**3-Methyl-2-oxovaleric acid**

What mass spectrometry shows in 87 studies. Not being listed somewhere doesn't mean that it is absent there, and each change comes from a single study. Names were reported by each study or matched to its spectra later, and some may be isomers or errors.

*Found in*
blood serum (Homo sapiens) — 12 studies
blood plasma (Homo sapiens) — 8 studies
K562 cells (Homo sapiens) — 5 studies
blood serum (Mus musculus) — 5 studies
urine (Homo sapiens) — 4 studies
blood plasma (Mus musculus) — 4 studies
liver (Mus musculus) — 4 studies
left ventricle (Homo sapiens) — 3 studies
feces (Homo sapiens) — 3 studies
cerebrospinal fluid (Mus musculus) — 3 studies
blood serum (Canis lupus familiaris) — 2 studies
right ventricle (Homo sapiens) — 2 studies
kidney (Mus musculus) — 2 studies
cultured cells (Bacillus subtilis) — 1 study
aortic endothelial cells (Bos taurus) — 1 study
cultured cells (Candida albicans) — 1 study
whole body (Drosophila melanogaster) — 1 study
whole body (Drosophila pseudoobscura) — 1 study
whole body (Drosophila sechellia) — 1 study
whole body (Drosophila simulans) — 1 study
cultured cells (Haemophilus influenzae) — 1 study
pancreas (Homo sapiens) — 1 study
AML cell lines (Homo sapiens) — 1 study
keratinocytes (Homo sapiens) — 1 study
melanoma cells (Homo sapiens) — 1 study
fibroblasts (Homo sapiens) — 1 study
breast milk (Homo sapiens) — 1 study
feces (Homo sapiens with microbial community) — 1 study
jejunum lumen (Homo sapiens) — 1 study
HOG cells (Homo sapiens) — 1 study
intestinal lumen (Homo sapiens) — 1 study
stool (Homo sapiens) — 1 study
blood (Homo sapiens) — 1 study
neutrophils (Homo sapiens) — 1 study
A549 cells (Homo sapiens) — 1 study
SEM cells (Homo sapiens) — 1 study
cerebrospinal fluid (Homo sapiens) — 1 study
HEK293T cells (Homo sapiens) — 1 study
right atrium (Homo sapiens) — 1 study
lymphoblastoid cell lines (Homo sapiens) — 1 study
neural progenitor cells (Homo sapiens) — 1 study
iPSC-derived forebrain neurons (Homo sapiens) — 1 study
iPSC-derived forebrain excitatory neurons (Homo sapiens) — 1 study
MDA-MB-231 cells (Homo sapiens) — 1 study
PC-3 cells (Homo sapiens) — 1 study
blood plasma (Macaca mulatta) — 1 study
bone marrow (Mus musculus) — 1 study
CD8 T cells (Mus musculus) — 1 study
induced pluripotent stem cells (Mus musculus) — 1 study
embryonic stem cells (Mus musculus) — 1 study
tumor interstitial fluid (Mus musculus) — 1 study
dorsal root ganglion (Mus musculus) — 1 study
embryonic cerebrospinal fluid (Mus musculus) — 1 study
heart (Mus musculus) — 1 study
feces (Mus musculus) — 1 study
feces (Mus musculus with Limosilactobacillus reuteri) — 1 study
lung tumor-derived cell lines (Mus musculus) — 1 study
MPNST cell lines (Mus musculus) — 1 study
cerebrospinal fluid (Rattus norvegicus) — 1 study
cerebral cortex (Rattus norvegicus) — 1 study
cultured cells (Streptococcus gordonii) — 1 study
cultured cells (Streptococcus mutans) — 1 study
cultured cells (Streptococcus oralis) — 1 study
cultured cells (Trypanosoma brucei brucei) — 1 study
endosperm (Zea mays) — 1 study
kernel (Zea mays) — 1 study

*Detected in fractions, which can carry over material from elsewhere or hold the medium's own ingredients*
cultured cells, culture medium (Acutalibacter muris) — 1 study
cultured cells, culture medium (Akkermansia muciniphila) — 1 study
cultured cells, culture medium (Bacteroides caecimuris) — 1 study
cultured cells, culture medium (Bifidobacterium animalis) — 1 study
cultured cells, culture medium (Clostridium innocuum) — 1 study
cultured cells, culture medium (Flavonifractor plautii) — 1 study
breast milk, fat fraction (Homo sapiens) — 1 study
breast milk, skim fraction (Homo sapiens) — 1 study
CAR-T cells, culture medium (Homo sapiens) — 1 study
lymphoblastoid cell lines, culture medium (Homo sapiens) — 1 study
cultured cells, culture medium (Limosilactobacillus reuteri) — 1 study
cultured cells, culture medium (Muribaculum intestinale) — 1 study
cultured cells, culture medium (Turicimonas muris) — 1 study
reactor water, culture medium (microbial community) — 1 study

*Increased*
diabetic vs healthy — serum of pet dogs — 2.4-fold (n=12)
diabetic vs healthy, both fasted — serum of pet dogs — 2.7-fold (n=9)
fasted vs fed in TgL mice after tamoxifen — serum of adult mice — 1.6-fold (n=4)
moderate COVID-19 vs SARS-CoV-2 negative — serum of patients tested for SARS-CoV-2 — 1.6-fold (n=15)
severe COVID-19 vs SARS-CoV-2 negative — serum of patients tested for SARS-CoV-2 — 1.6-fold (n=15)
Clostridium innocuum culture vs uninoculated medium — culture supernatant of Clostridium innocuum grown anaerobically in modified BHI broth vs uninoculated modified BHI broth processed like culture supernatants — 2-fold (n=4)
Muribaculum intestinale culture vs uninoculated medium — culture supernatant of Muribaculum intestinale grown anaerobically in modified BHI broth vs uninoculated modified BHI broth processed like culture supernatants — 11-fold (n=4)
Flavonifractor plautii culture vs uninoculated medium — culture supernatant of Flavonifractor plautii grown anaerobically in modified BHI broth vs uninoculated modified BHI broth processed like culture supernatants — 2.2-fold (n=4)
Akkermansia muciniphila culture vs uninoculated medium — culture supernatant of Akkermansia muciniphila grown anaerobically in modified BHI broth vs uninoculated modified BHI broth processed like culture supernatants — 19-fold (n=4)
Turicimonas muris culture vs uninoculated medium — culture supernatant of Turicimonas muris grown anaerobically in modified BHI broth vs uninoculated modified BHI broth processed like culture supernatants — 4-fold (n=4)
UQCRC1 knockout vs wild type — human HEK293T cells — 2.7-fold (n=6)
BCS with CuCl2 rescue vs BCS alone — human SEM leukemia cells — 2.6-fold (n=3)
pyruvate and uridine supplementation vs none, both with 50 uM BCS — human SEM leukemia cells — 5.2-fold (n=3)
pyruvate and uridine vs vehicle — human SEM leukemia cells — 2.3-fold (n=3)

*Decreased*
Enterococcus faecalis culture vs uninoculated medium — culture supernatant of Enterococcus faecalis grown anaerobically in modified BHI broth vs uninoculated modified BHI broth processed like culture supernatants — 9-fold (n=4)
Enterocloster clostridioformis culture vs uninoculated medium — culture supernatant of Enterocloster clostridioformis grown anaerobically in modified BHI broth vs uninoculated modified BHI broth processed like culture supernatants — 3.6-fold (n=4)
Blautia coccoides culture vs uninoculated medium — culture supernatant of Blautia coccoides grown anaerobically in modified BHI broth vs uninoculated modified BHI broth processed like culture supernatants — 12-fold (n=4)
0.15 mM MnCl2 vs untreated — Bacillus subtilis mneP mneS mutant cells grown in LB — 8.7-fold (n=3)
0.15 mM MnCl2 vs untreated — Bacillus subtilis yqgC sodA double mutant cells grown in LB — 9.5-fold (n=3)
yqgC sodA mutant vs wild type, both with 0.15 mM MnCl2 — Bacillus subtilis yqgC sodA double mutant cells grown in LB vs Bacillus subtilis CU1065 cells grown in LB — 5.2-fold (n=3)
0.15 mM MnCl2 for 60 min vs untreated, mneP mneS deletion — Bacillus subtilis CU1065 cells grown in LB — 4-fold (n=3)
0.15 mM MnCl2 for 60 min vs untreated, sodA deletion — Bacillus subtilis CU1065 cells grown in LB — 1.6-fold (n=3)
0.15 mM MnCl2 for 60 min vs untreated, yqgC sodA deletion — Bacillus subtilis CU1065 cells grown in LB — 4.5-fold (n=3)
severe vs mild COVID-19 — neutrophils isolated from human blood — 1.8-fold (n=26)
BCS vs vehicle — human SEM leukemia cells — 1.8-fold (n=3)
50 uM BCS for 14 days vs vehicle, in RFP-expressing cells — human SEM leukemia cells expressing RFP — 1.8-fold (n=3)
BCS vs vehicle — human SEM leukemia cells — 1.6-fold (n=3)

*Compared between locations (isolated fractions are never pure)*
tumor interstitial fluid vs plasma — Mus musculus — 2.1-fold lower (n=14)